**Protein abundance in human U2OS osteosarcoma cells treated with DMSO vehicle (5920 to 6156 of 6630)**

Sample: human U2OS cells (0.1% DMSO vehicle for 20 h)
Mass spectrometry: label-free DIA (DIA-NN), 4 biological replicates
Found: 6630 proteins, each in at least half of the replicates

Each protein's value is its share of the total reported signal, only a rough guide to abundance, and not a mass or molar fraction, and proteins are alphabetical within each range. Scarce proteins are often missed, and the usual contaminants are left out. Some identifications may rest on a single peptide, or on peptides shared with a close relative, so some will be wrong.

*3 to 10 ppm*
{"gene name": "ABCC1", "protein id": "P33527", "name": "Multidrug resistance-associated protein 1"}
{"gene name": "ABCC5", "protein id": "O15440", "name": "ATP-binding cassette sub-family C member 5"}
{"gene name": "ABHD5", "protein id": "Q8WTS1", "name": "1-acylglycerol-3-phosphate O-acyltransferase ABHD5"}
{"gene name": "ABITRAM", "protein id": "Q9NX38", "name": "Protein Abitram"}
{"gene name": "AGAP1", "protein id": "Q9UPQ3", "name": "Arf-GAP with GTPase, ANK repeat and PH domain-containing protein 1"}
{"gene name": "AHCYL2", "protein id": "Q96HN2", "name": "Adenosylhomocysteinase 3"}
{"gene name": "ALKBH1", "protein id": "Q13686", "name": "Nucleic acid dioxygenase ALKBH1"}
{"gene name": "ALKBH2", "protein id": "Q6NS38", "name": "DNA oxidative demethylase ALKBH2"}
{"gene name": "ALKBH3", "protein id": "Q96Q83", "name": "Alpha-ketoglutarate-dependent dioxygenase alkB homolog 3"}
{"gene name": "ALKBH7", "protein id": "Q9BT30", "name": "Alpha-ketoglutarate-dependent dioxygenase alkB homolog 7, mitochondrial"}
{"gene name": "AMACR", "protein id": "Q9UHK6", "name": "Alpha-methylacyl-CoA racemase"}
{"gene name": "AMBRA1", "protein id": "Q9C0C7", "name": "Activating molecule in BECN1-regulated autophagy protein 1"}
{"gene name": "AMFR", "protein id": "Q9UKV5", "name": "E3 ubiquitin-protein ligase AMFR"}
{"gene name": "AMMECR1L", "protein id": "Q6DCA0", "name": "AMMECR1-like protein"}
{"gene name": "AMOTL1", "protein id": "Q8IY63", "name": "Angiomotin-like protein 1"}
{"gene name": "AMOTL2", "protein id": "Q9Y2J4", "name": "Angiomotin-like protein 2"}
{"gene name": "ANKRD11", "protein id": "Q6UB99", "name": "Ankyrin repeat domain-containing protein 11"}
{"gene name": "ANKRD27", "protein id": "Q96NW4", "name": "Ankyrin repeat domain-containing protein 27"}
{"gene name": "ANKS3", "protein id": "Q6ZW76", "name": "Ankyrin repeat and SAM domain-containing protein 3"}
{"gene name": "AP5S1", "protein id": "Q9NUS5", "name": "AP-5 complex subunit sigma-1"}
{"gene name": "APOBEC3F", "protein id": "Q8IUX4", "name": "DNA dC->dU-editing enzyme APOBEC-3F"}
{"gene name": "ARHGAP11A", "protein id": "Q6P4F7", "name": "Rho GTPase-activating protein 11A"}
{"gene name": "ARMC9", "protein id": "Q7Z3E5", "name": "LisH domain-containing protein ARMC9"}
{"gene name": "ASCC2", "protein id": "Q9H1I8", "name": "Activating signal cointegrator 1 complex subunit 2"}
{"gene name": "ATN1", "protein id": "P54259", "name": "Atrophin-1"}
{"gene name": "AZI2", "protein id": "Q9H6S1", "name": "5-azacytidine-induced protein 2"}
{"gene name": "B4GAT1", "protein id": "O43505", "name": "Beta-1,4-glucuronyltransferase 1"}
{"gene name": "BCL2L12", "protein id": "Q9HB09", "name": "Bcl-2-like protein 12"}
{"gene name": "BHLHE41", "protein id": "Q9C0J9", "name": "Class E basic helix-loop-helix protein 41"}
{"gene name": "C3", "protein id": "P01024", "name": "Complement C3"}
{"gene name": "C7orf25", "protein id": "Q9BPX7", "name": "UPF0415 protein C7orf25"}
{"gene name": "C9orf72", "protein id": "Q96LT7", "name": "Guanine nucleotide exchange factor C9orf72"}
{"gene name": "CA11", "protein id": "O75493", "name": "Carbonic anhydrase-related protein 11"}
{"gene name": "CACTIN", "protein id": "Q8WUQ7", "name": "Splicing factor Cactin"}
{"gene name": "CALCOCO1", "protein id": "Q9P1Z2", "name": "Calcium-binding and coiled-coil domain-containing protein 1"}
{"gene name": "CARD19", "protein id": "Q96LW7", "name": "Caspase recruitment domain-containing protein 19"}
{"gene name": "CASP9", "protein id": "P55211", "name": "Caspase-9"}
{"gene name": "CBR3", "protein id": "O75828", "name": "Carbonyl reductase [NADPH] 3"}
{"gene name": "CBX6", "protein id": "O95503", "name": "Chromobox protein homolog 6"}
{"gene name": "CCDC91", "protein id": "Q7Z6B0", "name": "Coiled-coil domain-containing protein 91"}
{"gene name": "CCNA2", "protein id": "P20248", "name": "Cyclin-A2"}
{"gene name": "CD109", "protein id": "Q6YHK3", "name": "CD109 antigen"}
{"gene name": "CDC25C", "protein id": "P30307", "name": "M-phase inducer phosphatase 3"}
{"gene name": "CDC40", "protein id": "O60508", "name": "Pre-mRNA-processing factor 17"}
{"gene name": "CENPQ", "protein id": "Q7L2Z9", "name": "Centromere protein Q"}
{"gene name": "CEP135", "protein id": "Q66GS9", "name": "Centrosomal protein of 135 kDa"}
{"gene name": "CHD1", "protein id": "O14646", "name": "Chromodomain-helicase-DNA-binding protein 1"}
{"gene name": "CHD3", "protein id": "Q12873", "name": "Chromodomain-helicase-DNA-binding protein 3"}
{"gene name": "CHD7", "protein id": "Q9P2D1", "name": "Chromodomain-helicase-DNA-binding protein 7"}
{"gene name": "CHST3", "protein id": "Q7LGC8", "name": "Carbohydrate sulfotransferase 3"}
{"gene name": "CIB1", "protein id": "Q99828", "name": "Calcium and integrin-binding protein 1"}
{"gene name": "CLMN", "protein id": "Q96JQ2", "name": "Calmin"}
{"gene name": "CMTM8", "protein id": "Q8IZV2", "name": "CKLF-like MARVEL transmembrane domain-containing protein 8"}
{"gene name": "CMTR2", "protein id": "Q8IYT2", "name": "Cap-specific mRNA (nucleoside-2'-O-)-methyltransferase 2"}
{"gene name": "CNNM4", "protein id": "Q6P4Q7", "name": "Metal transporter CNNM4"}
{"gene name": "COPZ2", "protein id": "Q9P299", "name": "Coatomer subunit zeta-2"}
{"gene name": "COX15", "protein id": "Q7KZN9", "name": "Heme A synthase COX15"}
{"gene name": "CREBBP", "protein id": "Q92793", "name": "CREB-binding protein"}
{"gene name": "CTPS2", "protein id": "Q9NRF8", "name": "CTP synthase 2"}
{"gene name": "CUEDC2", "protein id": "Q9H467", "name": "CUE domain-containing protein 2"}
{"gene name": "CUX2", "protein id": "O14529", "name": "Homeobox protein cut-like 2"}
{"gene name": "DDX43", "protein id": "Q9NXZ2", "name": "Probable ATP-dependent RNA helicase DDX43"}
{"gene name": "DENND5B", "protein id": "Q6ZUT9", "name": "DENN domain-containing protein 5B"}
{"gene name": "DGCR8", "protein id": "Q8WYQ5", "name": "Microprocessor complex subunit DGCR8"}
{"gene name": "DGUOK", "protein id": "Q16854", "name": "Deoxyguanosine kinase, mitochondrial"}
{"gene name": "DICER1", "protein id": "Q9UPY3", "name": "Endoribonuclease Dicer"}
{"gene name": "DNAJC17", "protein id": "Q9NVM6", "name": "DnaJ homolog subfamily C member 17"}
{"gene name": "DNM3", "protein id": "Q9UQ16", "name": "Dynamin-3"}
{"gene name": "DOCK6", "protein id": "Q96HP0", "name": "Dedicator of cytokinesis protein 6"}
{"gene name": "DTNA", "protein id": "Q9Y4J8", "name": "Dystrobrevin alpha"}
{"gene name": "DTNB", "protein id": "O60941", "name": "Dystrobrevin beta"}
{"gene name": "DYNC2H1", "protein id": "Q8NCM8", "name": "Cytoplasmic dynein 2 heavy chain 1"}
{"gene name": "EAF1", "protein id": "Q96JC9", "name": "ELL-associated factor 1"}
{"gene name": "ECM1", "protein id": "Q16610", "name": "Extracellular matrix protein 1"}
{"gene name": "ELOF1", "protein id": "P60002", "name": "Transcription elongation factor 1 homolog"}
{"gene name": "ETNK2", "protein id": "Q9NVF9", "name": "Ethanolamine kinase 2"}
{"gene name": "ETV3", "protein id": "P41162", "name": "ETS translocation variant 3"}
{"gene name": "FAM89B", "protein id": "Q8N5H3", "name": "Leucine repeat adapter protein 25"}
{"gene name": "FBXL17", "protein id": "Q9UF56", "name": "F-box/LRR-repeat protein 17"}
{"gene name": "FBXO21", "protein id": "O94952", "name": "F-box only protein 21"}
{"gene name": "FEM1B", "protein id": "Q9UK73", "name": "Protein fem-1 homolog B"}
{"gene name": "FGF1", "protein id": "P05230", "name": "Fibroblast growth factor 1"}
{"gene name": "FOXP4", "protein id": "Q8IVH2", "name": "Forkhead box protein P4"}
{"gene name": "GBP2", "protein id": "P32456", "name": "Guanylate-binding protein 2"}
{"gene name": "GKAP1", "protein id": "Q5VSY0", "name": "G kinase-anchoring protein 1"}
{"gene name": "GLUD2", "protein id": "P49448", "name": "Glutamate dehydrogenase 2, mitochondrial"}
{"gene name": "GLUL", "protein id": "P15104", "name": "Glutamine synthetase"}
{"gene name": "GPALPP1", "protein id": "Q8IXQ4", "name": "GPALPP motifs-containing protein 1"}
{"gene name": "GRK6", "protein id": "P43250", "name": "G protein-coupled receptor kinase 6"}
{"gene name": "GTF3C6", "protein id": "Q969F1", "name": "General transcription factor 3C polypeptide 6"}
{"gene name": "HAUS4", "protein id": "Q9H6D7", "name": "HAUS augmin-like complex subunit 4"}
{"gene name": "HCFC2", "protein id": "Q9Y5Z7", "name": "Host cell factor 2"}
{"gene name": "HDAC3", "protein id": "O15379", "name": "Histone deacetylase 3"}
{"gene name": "HDAC8", "protein id": "Q9BY41", "name": "Histone deacetylase 8"}
{"gene name": "HEG1", "protein id": "Q9ULI3", "name": "Protein HEG homolog 1"}
{"gene name": "HELZ", "protein id": "P42694", "name": "Probable helicase with zinc finger domain"}
{"gene name": "HPS6", "protein id": "Q86YV9", "name": "BLOC-2 complex member HPS6"}
{"gene name": "HSD17B8", "protein id": "Q92506", "name": "(3R)-3-hydroxyacyl-CoA dehydrogenase"}
{"gene name": "INPP5F", "protein id": "Q9Y2H2", "name": "Phosphatidylinositide phosphatase SAC2"}
{"gene name": "ITPK1", "protein id": "Q13572", "name": "Inositol-tetrakisphosphate 1-kinase"}
{"gene name": "ITPRIP", "protein id": "Q8IWB1", "name": "Inositol 1,4,5-trisphosphate receptor-interacting protein"}
{"gene name": "KAT2A", "protein id": "Q92830", "name": "Histone acetyltransferase KAT2A"}
{"gene name": "KAT6A", "protein id": "Q92794", "name": "Histone acetyltransferase KAT6A"}
{"gene name": "KCTD1", "protein id": "Q719H9", "name": "BTB/POZ domain-containing protein KCTD1"}
{"gene name": "KCTD20", "protein id": "Q7Z5Y7", "name": "BTB/POZ domain-containing protein KCTD20"}
{"gene name": "KIAA1191", "protein id": "Q96A73", "name": "Putative monooxygenase p33MONOX"}
{"gene name": "KIF16B", "protein id": "Q96L93", "name": "Kinesin-like protein KIF16B"}
{"gene name": "KIF18A", "protein id": "Q8NI77", "name": "Kinesin-like protein KIF18A"}
{"gene name": "KLHL25", "protein id": "Q9H0H3", "name": "Kelch-like protein 25"}
{"gene name": "KLHL7", "protein id": "Q8IXQ5", "name": "Kelch-like protein 7"}
{"gene name": "KNL1", "protein id": "Q8NG31", "name": "Outer kinetochore KNL1 complex subunit KNL1"}
{"gene name": "LATS1", "protein id": "O95835", "name": "Serine/threonine-protein kinase LATS1"}
{"gene name": "LIMK1", "protein id": "P53667", "name": "LIM domain kinase 1"}
{"gene name": "LRRC41", "protein id": "Q15345", "name": "Leucine-rich repeat-containing protein 41"}
{"gene name": "LYN", "protein id": "P07948", "name": "Tyrosine-protein kinase Lyn"}
{"gene name": "LYSMD3", "protein id": "Q7Z3D4", "name": "LysM and putative peptidoglycan-binding domain-containing protein 3"}
{"gene name": "LZTR1", "protein id": "Q8N653", "name": "Leucine-zipper-like transcriptional regulator 1"}
{"gene name": "MAGI3", "protein id": "Q5TCQ9", "name": "Membrane-associated guanylate kinase, WW and PDZ domain-containing protein 3"}
{"gene name": "MAPK7", "protein id": "Q13164", "name": "Mitogen-activated protein kinase 7"}
{"gene name": "MAU2", "protein id": "Q9Y6X3", "name": "MAU2 chromatid cohesion factor homolog"}
{"gene name": "ME1", "protein id": "P48163", "name": "NADP-dependent malic enzyme"}
{"gene name": "MED13", "protein id": "Q9UHV7", "name": "Mediator of RNA polymerase II transcription subunit 13"}
{"gene name": "MGA", "protein id": "Q8IWI9", "name": "MAX gene-associated protein"}
{"gene name": "MGAT5", "protein id": "Q09328", "name": "Alpha-1,6-mannosylglycoprotein 6-beta-N-acetylglucosaminyltransferase A"}
{"gene name": "MPV17", "protein id": "P39210", "name": "Mitochondrial inner membrane protein Mpv17"}
{"gene name": "MT-ND2", "protein id": "P03891", "name": "NADH-ubiquinone oxidoreductase chain 2"}
{"gene name": "MTFR1", "protein id": "Q15390", "name": "Mitochondrial fission regulator 1"}
{"gene name": "MTG2", "protein id": "Q9H4K7", "name": "Mitochondrial ribosome-associated GTPase 2"}
{"gene name": "MTMR3", "protein id": "Q13615", "name": "Phosphatidylinositol-3,5-bisphosphate 3-phosphatase MTMR3"}
{"gene name": "MTURN", "protein id": "Q8N3F0", "name": "Maturin"}
{"gene name": "MYO5B", "protein id": "Q9ULV0", "name": "Unconventional myosin-Vb"}
{"gene name": "NAA80", "protein id": "Q93015", "name": "N-alpha-acetyltransferase 80"}
{"gene name": "NAB1", "protein id": "Q13506", "name": "NGFI-A-binding protein 1"}
{"gene name": "NACC2", "protein id": "Q96BF6", "name": "Nucleus accumbens-associated protein 2"}
{"gene name": "NAF1", "protein id": "Q96HR8", "name": "H/ACA ribonucleoprotein complex non-core subunit NAF1"}
{"gene name": "NCOA4", "protein id": "Q13772", "name": "Nuclear receptor coactivator 4"}
{"gene name": "NDFIP2", "protein id": "Q9NV92", "name": "NEDD4 family-interacting protein 2"}
{"gene name": "NID1", "protein id": "P14543", "name": "Nidogen-1"}
{"gene name": "NINJ1", "protein id": "Q92982", "name": "Ninjurin-1"}
{"gene name": "NUDT19", "protein id": "A8MXV4", "name": "Acyl-coenzyme A diphosphatase NUDT19"}
{"gene name": "OXR1", "protein id": "Q8N573", "name": "Oxidation resistance protein 1"}
{"gene name": "PABIR1", "protein id": "Q96E09", "name": "PPP2R1A-PPP2R2A-interacting phosphatase regulator 1"}
{"gene name": "PARS2", "protein id": "Q7L3T8", "name": "Probable proline--tRNA ligase, mitochondrial"}
{"gene name": "PATZ1", "protein id": "Q9HBE1", "name": "POZ-, AT hook-, and zinc finger-containing protein 1"}
{"gene name": "PHC1", "protein id": "P78364", "name": "Polyhomeotic-like protein 1"}
{"gene name": "PHKA2", "protein id": "P46019", "name": "Phosphorylase b kinase regulatory subunit alpha, liver isoform"}
{"gene name": "PHLDA1", "protein id": "Q8WV24", "name": "Pleckstrin homology-like domain family A member 1"}
{"gene name": "PIAS1", "protein id": "O75925", "name": "E3 SUMO-protein ligase PIAS1"}
{"gene name": "PIGG", "protein id": "Q5H8A4", "name": "GPI ethanolamine phosphate transferase 2, catalytic subunit"}
{"gene name": "PIGO", "protein id": "Q8TEQ8", "name": "GPI ethanolamine phosphate transferase 3, catalytic subunit"}
{"gene name": "PITPNM1", "protein id": "O00562", "name": "Membrane-associated phosphatidylinositol transfer protein 1"}
{"gene name": "PKIG", "protein id": "Q9Y2B9", "name": "cAMP-dependent protein kinase inhibitor gamma"}
{"gene name": "PLEKHJ1", "protein id": "Q9NW61", "name": "Pleckstrin homology domain-containing family J member 1"}
{"gene name": "PLXND1", "protein id": "Q9Y4D7", "name": "Plexin-D1"}
{"gene name": "PMS1", "protein id": "P54277", "name": "PMS1 protein homolog 1"}
{"gene name": "PNISR", "protein id": "Q8TF01", "name": "Arginine/serine-rich protein PNISR"}
{"gene name": "POMGNT1", "protein id": "Q8WZA1", "name": "Protein O-linked-mannose beta-1,2-N-acetylglucosaminyltransferase 1"}
{"gene name": "PPT2", "protein id": "Q9UMR5", "name": "Lysosomal thioesterase PPT2"}
{"gene name": "PRAG1", "protein id": "Q86YV5", "name": "Inactive tyrosine-protein kinase PRAG1"}
{"gene name": "PRKD3", "protein id": "O94806", "name": "Serine/threonine-protein kinase D3"}
{"gene name": "PRKG1", "protein id": "Q13976", "name": "cGMP-dependent protein kinase 1"}
{"gene name": "PSTPIP2", "protein id": "Q9H939", "name": "Proline-serine-threonine phosphatase-interacting protein 2"}
{"gene name": "PTPN18", "protein id": "Q99952", "name": "Tyrosine-protein phosphatase non-receptor type 18"}
{"gene name": "PTPN9", "protein id": "P43378", "name": "Tyrosine-protein phosphatase non-receptor type 9"}
{"gene name": "PXK", "protein id": "Q7Z7A4", "name": "PX domain-containing protein kinase-like protein"}
{"gene name": "RAB15", "protein id": "P59190", "name": "Ras-related protein Rab-15"}
{"gene name": "RAB30", "protein id": "Q15771", "name": "Ras-related protein Rab-30"}
{"gene name": "RAD51", "protein id": "Q06609", "name": "DNA repair protein RAD51 homolog 1"}
{"gene name": "RALGAPA2", "protein id": "Q2PPJ7", "name": "Ral GTPase-activating protein subunit alpha-2"}
{"gene name": "RANGRF", "protein id": "Q9HD47", "name": "Ran guanine nucleotide release factor"}
{"gene name": "RBKS", "protein id": "Q9H477", "name": "Ribokinase"}
{"gene name": "RCOR3", "protein id": "Q9P2K3", "name": "REST corepressor 3"}
{"gene name": "RECQL5", "protein id": "O94762", "name": "ATP-dependent DNA helicase Q5"}
{"gene name": "RENBP", "protein id": "P51606", "name": "N-acylglucosamine 2-epimerase"}
{"gene name": "RERE", "protein id": "Q9P2R6", "name": "Arginine-glutamic acid dipeptide repeats protein"}
{"gene name": "RIOK1", "protein id": "Q9BRS2", "name": "Serine/threonine-protein kinase RIO1"}
{"gene name": "RLF", "protein id": "Q13129", "name": "Zinc finger protein Rlf"}
{"gene name": "RMND5A", "protein id": "Q9H871", "name": "E3 ubiquitin-protein transferase RMND5A"}
{"gene name": "RNF41", "protein id": "Q9H4P4", "name": "E3 ubiquitin-protein ligase NRDP1"}
{"gene name": "RWDD2B", "protein id": "P57060", "name": "RWD domain-containing protein 2B"}
{"gene name": "SAYSD1", "protein id": "Q9NPB0", "name": "SAYSvFN domain-containing protein 1"}
{"gene name": "SCAP", "protein id": "Q12770", "name": "Sterol regulatory element-binding protein cleavage-activating protein"}
{"gene name": "SCOC", "protein id": "Q9UIL1", "name": "Short coiled-coil protein"}
{"gene name": "SETD1A", "protein id": "O15047", "name": "Histone-lysine N-methyltransferase SETD1A"}
{"gene name": "SH3D19", "protein id": "Q5HYK7", "name": "SH3 domain-containing protein 19"}
{"gene name": "SHB", "protein id": "Q15464", "name": "SH2 domain-containing adapter protein B"}
{"gene name": "SHC2", "protein id": "P98077", "name": "SHC-transforming protein 2"}
{"gene name": "SLC16A7", "protein id": "O60669", "name": "Monocarboxylate transporter 2"}
{"gene name": "SNX16", "protein id": "P57768", "name": "Sorting nexin-16"}
{"gene name": "SP100", "protein id": "P23497", "name": "Nuclear autoantigen Sp-100"}
{"gene name": "SPANXB1", "protein id": "Q9NS25", "name": "Sperm protein associated with the nucleus on the X chromosome B1"}
{"gene name": "SREK1IP1", "protein id": "Q8N9Q2", "name": "Protein SREK1IP1"}
{"gene name": "SSBP2", "protein id": "P81877", "name": "Single-stranded DNA-binding protein 2"}
{"gene name": "SSC4D", "protein id": "Q8WTU2", "name": "Scavenger receptor cysteine-rich domain-containing group B protein"}
{"gene name": "ST3GAL1", "protein id": "Q11201", "name": "CMP-N-acetylneuraminate-beta-galactosamide-alpha-2,3-sialyltransferase 1"}
{"gene name": "STAMBPL1", "protein id": "Q96FJ0", "name": "AMSH-like protease"}
{"gene name": "STK17B", "protein id": "O94768", "name": "Serine/threonine-protein kinase 17B"}
{"gene name": "SYDE1", "protein id": "Q6ZW31", "name": "Rho GTPase-activating protein SYDE1"}
{"gene name": "SYNM", "protein id": "O15061", "name": "Synemin"}
{"gene name": "TAF5", "protein id": "Q15542", "name": "Transcription initiation factor TFIID subunit 5"}
{"gene name": "TAF5L", "protein id": "O75529", "name": "TAF5-like RNA polymerase II p300/CBP-associated factor-associated factor 65 kDa subunit 5L"}
{"gene name": "TAF9", "protein id": "Q16594", "name": "Transcription initiation factor TFIID subunit 9"}
{"gene name": "TANGO6", "protein id": "Q9C0B7", "name": "Transport and Golgi organization protein 6 homolog"}
{"gene name": "TDP1", "protein id": "Q9NUW8", "name": "Tyrosyl-DNA phosphodiesterase 1"}
{"gene name": "TEAD4", "protein id": "Q15561", "name": "Transcriptional enhancer factor TEF-3"}
{"gene name": "TENM3", "protein id": "Q9P273", "name": "Teneurin-3"}
{"gene name": "TENT4A", "protein id": "Q5XG87", "name": "Terminal nucleotidyltransferase 4A"}
{"gene name": "TGIF2LX", "protein id": "Q8IUE1", "name": "Homeobox protein TGIF2LX"}
{"gene name": "TM2D3", "protein id": "Q9BRN9", "name": "TM2 domain-containing protein 3"}
{"gene name": "TM4SF1", "protein id": "P30408", "name": "Transmembrane 4 L6 family member 1"}
{"gene name": "TMCC1", "protein id": "O94876", "name": "Transmembrane and coiled-coil domains protein 1"}
{"gene name": "TMEM131", "protein id": "Q92545", "name": "Transmembrane protein 131"}
{"gene name": "TMEM184C", "protein id": "Q9NVA4", "name": "Transmembrane protein 184C"}
{"gene name": "TMEM258", "protein id": "P61165", "name": "Dolichyl-diphosphooligosaccharide--protein glycosyltransferase subunit TMEM258"}
{"gene name": "TOM1L2", "protein id": "Q6ZVM7", "name": "TOM1-like protein 2"}
{"gene name": "TOMM7", "protein id": "Q9P0U1", "name": "Mitochondrial import receptor subunit TOM7 homolog"}
{"gene name": "TRAF7", "protein id": "Q6Q0C0", "name": "E3 ubiquitin-protein ligase TRAF7"}
{"gene name": "TRIM27", "protein id": "P14373", "name": "Zinc finger protein RFP"}
{"gene name": "TRIM41", "protein id": "Q8WV44", "name": "E3 ubiquitin-protein ligase TRIM41"}
{"gene name": "TRIT1", "protein id": "Q9H3H1", "name": "tRNA dimethylallyltransferase"}
{"gene name": "TRO", "protein id": "Q12816", "name": "Trophinin"}
{"gene name": "TRPM4", "protein id": "Q8TD43", "name": "Transient receptor potential cation channel subfamily M member 4"}
{"gene name": "TTK", "protein id": "P33981", "name": "Dual specificity protein kinase TTK"}
{"gene name": "TTPAL", "protein id": "Q9BTX7", "name": "Alpha-tocopherol transfer protein-like"}
{"gene name": "TUSC1", "protein id": "Q2TAM9", "name": "Tumor suppressor candidate gene 1 protein"}
{"gene name": "UBE2E2", "protein id": "Q96LR5", "name": "Ubiquitin-conjugating enzyme E2 E2"}
{"gene name": "UBXN2A", "protein id": "P68543", "name": "UBX domain-containing protein 2A"}
{"gene name": "UPF3A", "protein id": "Q9H1J1", "name": "Regulator of nonsense transcripts 3A"}
{"gene name": "USP33", "protein id": "Q8TEY7", "name": "Ubiquitin carboxyl-terminal hydrolase 33"}
{"gene name": "VAMP5", "protein id": "O95183", "name": "Vesicle-associated membrane protein 5"}
{"gene name": "WDR83", "protein id": "Q9BRX9", "name": "WD repeat domain-containing protein 83"}
{"gene name": "ZBTB21", "protein id": "Q9ULJ3", "name": "Zinc finger and BTB domain-containing protein 21"}
{"gene name": "ZFHX3", "protein id": "Q15911", "name": "Zinc finger homeobox protein 3"}
{"gene name": "ZNF131", "protein id": "P52739", "name": "Zinc finger protein 131"}
{"gene name": "ZNF277", "protein id": "Q9NRM2", "name": "Zinc finger protein 277"}
{"gene name": "ZNF644", "protein id": "Q9H582", "name": "Zinc finger protein 644"}
{"gene name": "ZNF865", "protein id": "P0CJ78", "name": "Zinc finger protein 865"}